== Homo sapiens Ras-related protein Rab-8B (RAB8B) (entries 1 to 256 of 770) ==

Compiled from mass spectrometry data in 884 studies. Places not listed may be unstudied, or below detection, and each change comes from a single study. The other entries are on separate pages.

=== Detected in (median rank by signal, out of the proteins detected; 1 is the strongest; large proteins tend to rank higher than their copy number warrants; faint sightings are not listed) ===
- pancreatic β-like cell spheroids	no. 97 of 2400 (1 study)
- parietal cortex	no. 150 of 3700 (1 study)
- temporal lobe	no. 160 of 3800 (1 study)
- occipital cortex	no. 210 of 3800 (1 study)
- placenta	no. 180 of 2500 (1 study)
- THP-1 macrophages (Homo sapiens with Vaccinia virus)	no. 370 of 7200 (1 study)
- mature monocyte-derived dendritic cells	no. 280 of 3800 (1 study)
- mature monocyte-derived dendritic cells (Homo sapiens with human herpesvirus 1)	no. 290 of 3800 (1 study)
- seminal vesicle	no. 210 of 1800 (1 study)
- medulla oblongata	no. 280 of 2900 (1 study)
- mature monocyte-derived dendritic cells (Homo sapiens with human herpesvirus 2)	no. 320 of 3800 (1 study)
- monocyte-derived mature dendritic cells	no. 330 of 3900 (1 study)
- monocyte-derived mature dendritic cells (Homo sapiens with Human alphaherpesvirus 1)	no. 330 of 3900 (1 study)
- monocyte-derived mature dendritic cells (Homo sapiens with Human alphaherpesvirus 2)	no. 340 of 3900 (1 study)
- BE(2)-C cells	no. 520 of 7400 (1 study)
- CD4+ CAR-T cells	no. 530 of 5100 (1 study)
- B cells	no. 410 of 2900 (3 studies, 310 to 3500)
- endometrium	no. 510 of 4000 (1 study)
- anus	no. 420 of 2600 (1 study)
- blood neutrophils	no. 510 of 3800 (9 studies, middle half 350 to 1100)
- adrenal gland	no. 670 of 6300 (3 studies, 210 to 1600)
- CD8+ CAR-T cells	no. 680 of 6400 (1 study)
- CD4+ T cells	no. 620 of 5200 (4 studies, 280 to 1500)
- tonsil	no. 550 of 3600 (2 studies, 260 to 850)
- blood	no. 540 of 3400 (1 study)
- neutrophils	no. 580 of 3200 (3 studies, 440 to 1800)
- T cells	no. 670 of 3700 (7 studies, 300 to 1000)
- cholangiocytes	no. 950 of 7500 (1 study)
- frontal lobe	no. 610 of 3000 (1 study)
- LGG275 astrocytoma cells	no. 840 of 5300 (1 study)
- monocyte-derived macrophages	no. 830 of 5000 (8 studies, middle half 690 to 940)
- macrophages	no. 710 of 3600 (2 studies, 670 to 750)
- intermediate monocytes	no. 780 of 4100 (1 study)
- CA1 region of hippocampus	no. 890 of 5300 (1 study)
- prostate cancer cells	no. 1200 of 9600 (1 study)
- carotid atherosclerotic plaque	no. 840 of 4400 (1 study)
- Huh7 cells (Homo sapiens with SARS coronavirus)	no. 1000 of 6500 (1 study)
- THP-1 macrophages	no. 940 of 5500 (7 studies, 390 to 2400)
- MUTZ-3 cells	no. 830 of 4200 (1 study)
- 451Lu cells	no. 820 of 4000 (1 study)
- HMy2.C1R cells	no. 1200 of 7700 (1 study)
- appendix	no. 590 of 2000 (1 study)
- naive B cells	no. 760 of 3300 (2 studies, 300 to 1200)
- ovary	no. 820 of 3600 (2 studies, 220 to 1400)
- semen	no. 580 of 1800 (1 study)
- cultured adipocytes	no. 1100 of 6000 (1 study)
- hippocampus	no. 910 of 4100 (4 studies, 640 to 1300)
- decidua	no. 630 of 1900 (1 study)
- monocytes (Homo sapiens with Zika virus)	no. 780 of 2800 (1 study)
- thyroid	no. 690 of 2200 (1 study)
- entorhinal cortex	no. 1000 of 4800 (1 study)
- platelets	no. 870 of 3300 (6 studies, 720 to 990)
- giant cell tumor of bone cells	no. 1300 of 7000 (1 study)
- colorectal cancer organoids	no. 1200 of 6400 (1 study)
- drain fluid	no. 590 of 1500 (1 study)
- osteoblasts	no. 1300 of 7100 (1 study)
- placenta barrier model	no. 1300 of 7000 (1 study)
- ventricular zone	no. 790 of 2600 (1 study)
- perirhinal cortex	no. 1100 of 4900 (1 study)
- Huh-7 Lunet cells	no. 820 of 2700 (1 study)
- intestinal organoid monolayers (Homo sapiens with microbial community)	no. 1300 of 6300 (1 study)
- MCF7-TR cells	no. 900 of 3100 (1 study)
- gingival crevicular fluid (Homo sapiens with microbial community)	no. 810 of 2500 (1 study)
- iPSC-derived midbrain progenitor cells	no. 1300 of 6700 (1 study)
- LX-2 cells	no. 1400 of 7300 (2 studies, 350 to 2500)
- KCNR cells	no. 1600 of 8700 (1 study)
- Huh7 cells (Homo sapiens with MERS coronavirus)	no. 1400 of 6900 (1 study)
- Mast97 cells	no. 1600 of 8700 (1 study)
- CD3+ T cells	no. 940 of 3100 (1 study)
- premotor cortex	no. 1000 of 3700 (1 study)
- HMC3 cells	no. 1500 of 8100 (2 studies)
- Huh7 cells	no. 1500 of 7200 (11 studies, middle half 1200 to 2200)
- blood platelets	no. 880 of 2600 (4 studies, 640 to 1800)
- Huh7 cells (Homo sapiens with Severe acute respiratory syndrome coronavirus 2)	no. 1500 of 7600 (1 study)
- prefrontal cortex	no. 1200 of 5100 (2 studies, 930 to 1600)
- thoracic aorta	no. 1400 of 6800 (1 study)
- hCMEC/D3 cells	no. 1300 of 5500 (2 studies, 1200 to 1400)
- LPS141 cells	no. 1400 of 6600 (1 study)
- HLE-B3 cells	no. 1200 of 4600 (1 study)
- IMR-90 cells	no. 1500 of 7500 (1 study)
- monocytes	no. 960 of 2900 (4 studies, 190 to 1400)
- jejunal enterocytes	no. 1400 of 6200 (1 study)
- lung tumor	no. 1400 of 6600 (3 studies, 1400 to 1800)
- MAST109 cells	no. 1700 of 8700 (1 study)
- peripheral blood mononuclear cells	no. 1400 of 5900 (5 studies, 300 to 2900)
- iPSC-derived midbrain dopaminergic neurons	no. 1500 of 6800 (2 studies, 1200 to 1800)
- temporal cortex	no. 1300 of 4800 (2 studies, 920 to 1600)
- osteosarcoma cells	no. 1600 of 7100 (1 study)
- brainstem	no. 1200 of 4000 (1 study)
- chorionic villi	no. 730 of 1500 (1 study)
- neural stem cells	no. 1700 of 8400 (2 studies, 1400 to 2100)
- differentiated neural progenitor cells	no. 1500 of 5900 (1 study)
- lung	no. 1300 of 4400 (6 studies, 470 to 4700)
- cytotrophoblast progenitor cells	no. 1000 of 2900 (1 study)
- SK-N-BE(2) cells	no. 1700 of 7600 (1 study)
- iPSC-derived neurons	no. 1600 of 6800 (4 studies, 1100 to 2200)
- iPSC-derived cortical neurons	no. 1400 of 5500 (2 studies, 980 to 1900)
- Merkel cell carcinoma xenograft tumor (Homo sapiens with Mus musculus)	no. 2000 of 11000 (1 study)
- gastric tumor tissue immune cells	no. 780 of 1600 (1 study)
- CD8+ T cells	no. 940 of 2400 (4 studies, 340 to 1900)
- Jurkat cells	no. 1600 of 6500 (15 studies, middle half 1200 to 2700)
- white matter	no. 1000 of 2600 (3 studies, 810 to 1400)
- telencephalic organoids	no. 1500 of 5900 (1 study)
- skin tumor	no. 1600 of 6500 (1 study)
- lung adenocarcinoma cells	no. 1700 of 7100 (2 studies, 1400 to 2000)
- regulatory T cells	no. 1100 of 3100 (1 study)
- ARPE-19 cells	no. 1600 of 6600 (2 studies, 1100 to 2200)
- bronchoalveolar lavage fluid	no. 1400 of 4600 (1 study)
- prostate tumor xenograft	no. 800 of 1500 (1 study)
- pluripotent stem cell-derived neurons	no. 1300 of 4100 (1 study)
- neural stem cell spheroids	no. 1100 of 2600 (1 study)
- thrombus	no. 1000 of 2300 (1 study)
- intestinal epithelial cell monolayers	no. 1600 of 5500 (1 study)
- cerebral organoids	no. 1800 of 6800 (5 studies, 1400 to 2200)
- high-grade glioma	no. 1300 of 3500 (2 studies, 1100 to 1500)
- iPSC-derived dopaminergic neurons	no. 2000 of 8800 (1 study)
- OCI cells	no. 1200 of 2900 (1 study)
- iPSC-derived macrophages	no. 1400 of 4500 (4 studies, 700 to 1700)
- glioblastoma cells	no. 1700 of 6400 (3 studies, 1500 to 3300)
- induced regulatory T cells	no. 1300 of 3500 (1 study)
- leukemic stem/progenitor cells	no. 2000 of 7800 (1 study)
- kidney cortex	no. 1700 of 6200 (1 study)
- AGS cells	no. 1600 of 5300 (3 studies, 1600 to 4500)
- 2-cell embryo	no. 1700 of 6100 (1 study)
- coronary artery endothelial cells	no. 1500 of 4800 (1 study)
- valve interstitial cells	no. 1900 of 7600 (1 study)
- cerebellum	no. 1400 of 3700 (4 studies, 180 to 2000)
- pheochromocytoma cells	no. 1300 of 3600 (1 study)
- substantia nigra	no. 1600 of 5000 (2 studies, 1000 to 2200)
- right atrial appendage	no. 1400 of 3900 (1 study)
- induced neurons	no. 1900 of 6700 (4 studies, 1200 to 3800)
- VCaP cells	no. 1800 of 6300 (2 studies)
- middle temporal gyrus	no. 1300 of 3200 (1 study)
- dermal fibroblasts	no. 1700 of 5700 (9 studies, middle half 1500 to 2300)
- cortical plate	no. 1200 of 2600 (1 study)
- umbilical cord blood	no. 1100 of 2200 (1 study)
- HMEC-1 cells	no. 1300 of 3300 (1 study)
- brain endothelial cells	no. 2100 of 8500 (1 study)
- lung microvascular endothelial cells	no. 1600 of 4600 (1 study)
- cortical organoids	no. 1600 of 4900 (4 studies, 1500 to 1700)
- articular chondrocytes	no. 2000 of 7200 (1 study)
- melanoma	no. 2000 of 7300 (3 studies, 1200 to 3500)
- T-ALL cells	no. 1600 of 4800 (2 studies, 1200 to 2000)
- MCF-7 cells	no. 2000 of 7000 (12 studies, middle half 1500 to 4100)
- AML cells	no. 1800 of 6000 (3 studies, 1500 to 1900)
- sensorimotor cortex	no. 1300 of 3200 (1 study)
- meningioma	no. 1100 of 2100 (1 study)
- brain	no. 1700 of 5100 (3 studies, 190 to 1700)
- duodenum	no. 860 of 1300 (2 studies, 720 to 1000)
- HUVEC	no. 1900 of 6300 (6 studies, 1200 to 2700)
- endothelial colony forming cells	no. 2200 of 8300 (1 study)
- SNU-423 cells	no. 1900 of 6600 (1 study)
- bile	no. 1100 of 2000 (2 studies, 960 to 1200)
- germinal vesicle oocytes	no. 1800 of 6000 (1 study)
- OPM-2 cells	no. 2100 of 8100 (1 study)
- jejunal mucosa	no. 1900 of 6400 (1 study)
- neural progenitor cells	no. 1900 of 6500 (4 studies, 1400 to 3000)
- brain organoids (Homo sapiens with Oropouche virus)	no. 1700 of 5200 (1 study)
- pancreatic neuroendocrine neoplasm	no. 2000 of 7000 (1 study)
- cardiac endothelial cells	no. 2200 of 8400 (1 study)
- iPSC-derived endothelial cells	no. 2000 of 6700 (1 study)
- T24 cells	no. 1800 of 5700 (3 studies, 1800 to 3600)
- microglia	no. 2100 of 7200 (1 study)
- cerebral cortex	no. 1800 of 5500 (5 studies, 1100 to 2300)
- NB4 cells	no. 1500 of 3800 (1 study)
- vertebra	no. 1800 of 5700 (1 study)
- liver endothelial cells	no. 2300 of 8400 (1 study)
- pelvis	no. 1800 of 5400 (1 study)
- liver metastasis	no. 2100 of 7000 (1 study)
- AML blasts	no. 1900 of 5800 (2 studies, 1200 to 2500)
- conventional CD4+ T cells	no. 1400 of 3000 (1 study)
- Hep3B2.1-7 cells	no. 2000 of 6600 (1 study)
- skull	no. 1800 of 5100 (1 study)
- sputum	no. 1300 of 2600 (1 study)
- glioma stem cells	no. 2100 of 7000 (3 studies, 1600 to 2800)
- activated CD4+ T cells	no. 1500 of 3400 (1 study)
- COR-L24 cells	no. 2300 of 8500 (1 study)
- SiHa cells	no. 960 of 1400 (1 study)
- SupT1 cells	no. 1200 of 2300 (1 study)
- myotubes	no. 1500 of 3700 (2 studies)
- pancreas	no. 2000 of 6200 (3 studies, 660 to 2700)
- aortic valve	no. 1600 of 3800 (1 study)
- choroid plexus organoids	no. 2000 of 6300 (1 study)
- femoral artery	no. 1500 of 3600 (1 study)
- nasal mucosa	no. 1600 of 4000 (1 study)
- kidney endothelial cells	no. 2300 of 8500 (1 study)
- MOLT-4 cells	no. 1900 of 5600 (2 studies, 1400 to 2400)
- A549 cells (Homo sapiens with Influenza A virus)	no. 2400 of 8800 (2 studies, 2300 to 2400)
- SEM cells	no. 2300 of 8100 (1 study)
- THP-1 cells	no. 1900 of 5500 (14 studies, middle half 1500 to 3100)
- neuroepithelial stem cells	no. 1500 of 3200 (1 study)
- bone marrow mesenchymal stem cells	no. 1900 of 5500 (2 studies, 1200 to 2600)
- aortic endothelial cells	no. 2000 of 6100 (2 studies, 1900 to 2200)
- mobilized peripheral blood CD34+ cells	no. 2400 of 8300 (1 study)
- astrocytes (Homo sapiens with Human immunodeficiency virus 1 with Severe acute respiratory syndrome coronavirus 2)	no. 1900 of 5600 (1 study)
- induced hepatocytes	no. 2000 of 5900 (1 study)
- gingival fibroblasts (Homo sapiens with Human alphaherpesvirus 1)	no. 1900 of 5200 (1 study)
- frontal cortex	no. 1700 of 4100 (3 studies, 160 to 2300)
- visceral adipose tissue	no. 1300 of 2400 (2 studies, 940 to 1600)
- monocyte-derived dendritic cells	no. 1200 of 2100 (1 study)
- lung endothelial cells	no. 2400 of 8500 (1 study)
- N/TERT-1 keratinocytes	no. 2200 of 6900 (1 study)
- surgical drain fluid	no. 1100 of 1700 (1 study)
- AMO-1 cells	no. 1900 of 5300 (1 study)
- midbrain organoids	no. 1800 of 4400 (2 studies, 1300 to 2300)
- sperm	no. 1800 of 4500 (6 studies, 620 to 3100)
- tumor pericytes	no. 2000 of 5600 (1 study)
- brain microvascular endothelial cells	no. 1900 of 4900 (5 studies, 1500 to 2200)
- oral squamous cell carcinoma	no. 1800 of 4600 (1 study)
- THP-1 cells (Homo sapiens with Mycobacterium marinum)	no. 1500 of 3100 (1 study)
- iPSC-derived cardioids	no. 1800 of 4600 (1 study)
- coronary artery smooth muscle cells	no. 1600 of 3600 (2 studies, 1400 to 1900)
- Calu-3 cells	no. 2300 of 7400 (2 studies, 2200 to 2400)
- thymus	no. 1500 of 3100 (1 study)
- breast	no. 2200 of 6600 (2 studies, 1500 to 2900)
- prostate	no. 1900 of 4700 (2 studies, 560 to 3200)
- SK-MEL-147 cells	no. 2500 of 8000 (1 study)
- LP-1 cells	no. 2500 of 8100 (1 study)
- HEL cells	no. 2000 of 5500 (1 study)
- SK-MEL-2 cells	no. 2200 of 6600 (1 study)
- medulloblastoma tumor	no. 2500 of 8300 (1 study)
- A549 cells	no. 2400 of 7200 (17 studies, middle half 2000 to 3900)
- SK-OV-3 cells	no. 1900 of 4800 (1 study)
- HSMM-C3 cells	no. 1800 of 4100 (1 study)
- pancreatic stroma	no. 1300 of 2000 (1 study)
- colon submucosa/wall	no. 1500 of 3000 (1 study)
- differentiated neurons	no. 1600 of 3200 (1 study)
- podocytes	no. 1500 of 2900 (1 study)
- double-positive cells	no. 2100 of 5800 (1 study)
- iPSC-derived microglia	no. 2000 of 4800 (4 studies, 940 to 2500)
- iPSC-derived astrocytes	no. 2300 of 6800 (4 studies, 1200 to 3200)
- astrocytes (Homo sapiens with Severe acute respiratory syndrome coronavirus 2)	no. 2100 of 5600 (1 study)
- granulosa cells	no. 1700 of 3400 (3 studies, 1300 to 1900)
- metastatic pancreatic ductal adenocarcinoma tumor	no. 2400 of 7000 (1 study)
- HFFF-TERT fibroblasts (Homo sapiens with Vaccinia virus)	no. 2400 of 6900 (2 studies, 530 to 4200)
- dorsolateral prefrontal cortex	no. 1500 of 2800 (1 study)
- patient-derived glioblastoma cells	no. 1800 of 4100 (1 study)
- blastocyst	no. 2200 of 5800 (1 study)
- trigeminal ganglion	no. 1400 of 2300 (1 study)
- mitral valve	no. 1600 of 3000 (1 study)
- bone marrow plasma cells	no. 1900 of 4400 (2 studies, 1500 to 2300)
- iPSC-derived neural cells	no. 2600 of 8300 (1 study)
- proximal tubular epithelial cells	no. 2300 of 6400 (1 study)
- NCI-H2030 cells	no. 2200 of 5600 (2 studies, 1400 to 3000)
- iris	no. 1500 of 2800 (1 study)
- colorectal tumor	no. 2600 of 8000 (2 studies, 2600 to 2700)
- Calu-3 cells (Homo sapiens with Severe acute respiratory syndrome coronavirus 2)	no. 2500 of 7500 (2 studies, 2400 to 2700)
- naive T cells	no. 2200 of 5400 (1 study)
- skin mast cells	no. 1600 of 2900 (1 study)
- SD-1 cells	no. 2200 of 5700 (1 study)
- DU145 cells	no. 2300 of 6000 (1 study)
- olfactory mucosa	no. 1700 of 3300 (1 study)
- ERα-CALUX cells	no. 2100 of 4700 (1 study)
- Caco-2 cells (Homo sapiens with Severe acute respiratory syndrome coronavirus 2)	no. 2600 of 7400 (1 study)
- pleura	no. 2200 of 5500 (1 study)
- olfactory bulb	no. 1700 of 3000 (2 studies, 1500 to 1800)